**Insulin-like growth factor-binding protein 3 (IGFBP3), Macaca mulatta**

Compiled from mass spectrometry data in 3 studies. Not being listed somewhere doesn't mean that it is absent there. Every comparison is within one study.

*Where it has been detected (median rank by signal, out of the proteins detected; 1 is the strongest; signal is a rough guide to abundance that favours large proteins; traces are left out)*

- seminal plasma; #190 of 1600 (1 study)
- cerebrospinal fluid; #180 of 750 (1 study)

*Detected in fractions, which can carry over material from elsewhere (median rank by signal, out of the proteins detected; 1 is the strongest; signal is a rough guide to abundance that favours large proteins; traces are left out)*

- amniotic fluid, depleted of abundant proteins; #60 of 1300 (1 study)